Macaca mulatta EGK_11809, Histidine-rich glycoprotein

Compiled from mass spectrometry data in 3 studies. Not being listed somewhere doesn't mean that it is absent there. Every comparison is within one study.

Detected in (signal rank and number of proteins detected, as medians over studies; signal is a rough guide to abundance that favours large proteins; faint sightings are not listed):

- aqueous humor | rank 18 of 170 (1 study)
- femoral vein | rank 220 of 3300 (1 study)
- aortic arch | rank 310 of 4800 (1 study)
- skin of back | rank 330 of 5300 (1 study)
- fallopian tube | rank 370 of 6400 (1 study)
- ovary | rank 310 of 4400 (1 study)
- carotid artery | rank 320 of 4500 (1 study)
- femoral artery | rank 350 of 3500 (1 study)
- uterus | rank 430 of 4800 (1 study)
- lung | rank 620 of 6200 (1 study)
- heart | rank 490 of 3300 (1 study)
- cecum | rank 700 of 6500 (1 study)
- thyroid gland | rank 620 of 5000 (1 study)
- adrenal gland | rank 790 of 7100 (1 study)
- spleen | rank 780 of 6400 (1 study)
- thymus | rank 870 of 6800 (1 study)
- stomach | rank 970 of 6600 (1 study)
- liver | rank 960 of 4900 (1 study)
- kidney | rank 1100 of 5900 (1 study)
- duodenum | rank 1100 of 5900 (1 study)
- ileocecum | rank 1200 of 5300 (1 study)
- frontal pole | rank 1300 of 6000 (1 study)
- pituitary gland | rank 1500 of 7200 (1 study)
- skeletal muscle | rank 940 of 2000 (1 study)
- facial skin | rank 1300 of 3400 (1 study)
- pancreas | rank 1800 of 5300 (1 study)
- hypothalamus | rank 3100 of 6100 (1 study)
- supramarginal gyrus | rank 4000 of 6200 (1 study)
- superior temporal gyrus | rank 4200 of 6000 (1 study)

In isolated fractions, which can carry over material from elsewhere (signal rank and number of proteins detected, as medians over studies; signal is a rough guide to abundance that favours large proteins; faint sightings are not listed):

- blood plasma, depleted of abundant proteins | rank 28 of 300 (1 study)

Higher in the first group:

- rejection ongoing vs surviving non-rejected graft, in aqueous humor of rhesus macaques with porcine corneal xenografts: 1.9x (n=5)